== Binding of HEK293T extract proteins to ubiquitin acetylated at lysine 48 versus unmodified ubiquitin ==

Ubiquitin acetylated at lysine 48, the residue used to build the chains that classically target proteins to the proteasome, was produced site-specifically in E. coli. It was immobilized via an N-terminal Strep-II tag and used to capture proteins from human HEK293T whole-cell extract. The captured proteins were compared with those bound by unmodified ubiquitin.

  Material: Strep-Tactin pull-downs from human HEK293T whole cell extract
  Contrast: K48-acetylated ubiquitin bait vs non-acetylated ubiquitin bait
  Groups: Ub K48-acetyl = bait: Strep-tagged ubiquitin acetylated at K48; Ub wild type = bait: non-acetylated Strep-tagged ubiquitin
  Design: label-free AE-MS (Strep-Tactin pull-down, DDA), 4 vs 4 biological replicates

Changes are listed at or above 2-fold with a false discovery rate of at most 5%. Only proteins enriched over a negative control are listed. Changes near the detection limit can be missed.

Of 1315 proteins tested, 5 were higher and 15 lower in “Ub K48-acetyl” than in “Ub wild type”.

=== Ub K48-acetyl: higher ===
OTUB1 (Ubiquitin thioesterase OTUB1): 5.7x, q=0.0003; UBE2E1 (Ubiquitin-conjugating enzyme E2 E1): 4.8x, q=0.0002; USP14 (Ubiquitin carboxyl-terminal hydrolase 14): 2.9x, q=0.01; DAGLB (Diacylglycerol lipase-beta): 2.8x, q=0.04; DNAJC13 (DnaJ homolog subfamily C member 13): 2.2x, q=0.02.

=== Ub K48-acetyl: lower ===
USP9X (Ubiquitin carboxyl-terminal hydrolase 9X): 11x, q=0.04; USP15 (Ubiquitin carboxyl-terminal hydrolase 15): 6.6x, q=0.04; RAD23A (UV excision repair protein RAD23 homolog A): 5.4x, q=0.003; UBA6 (Ubiquitin-like modifier-activating enzyme 6): 5.3x, q=0.05; UBR3 (E3 ubiquitin-protein ligase UBR3): 4.2x, q=0.02; UBAC1 (Ubiquitin-associated domain-containing protein 1): 3.9x, q=0.001; TIMM8A (Mitochondrial import inner membrane translocase subunit Tim8 A): 3.8x, q=0.02; UBA1 (Ubiquitin-like modifier-activating enzyme 1): 3.5x, q=0.01; TIMM13 (Mitochondrial import inner membrane translocase subunit Tim13): 3.4x, q=0.02; TIMM8B (Mitochondrial import inner membrane translocase subunit Tim8 B): 3.2x, q=0.05; RAD23B (UV excision repair protein RAD23 homolog B): 3.1x, q=0.008; NPLOC4 (Nuclear protein localization protein 4 homolog): 3x, q=0.02; XIAP (E3 ubiquitin-protein ligase XIAP): 2.2x, q=0.03; VCP (Transitional endoplasmic reticulum ATPase): 2.1x, q=0.01; UBR4 (E3 ubiquitin-protein ligase UBR4): 2x, q=0.02.

OTUB1, UBE2E1 and the proteasome-associated deubiquitinase USP14 are captured more strongly by the K48-acetylated bait. Capture is reduced for USP9X, USP15, RAD23A and RAD23B, the activating enzymes UBA6 and UBA1, and the VCP–NPLOC4 segregase. Both baits were monomeric ubiquitin, so these differences reflect how single ubiquitin molecules are recognized rather than effects on chain formation.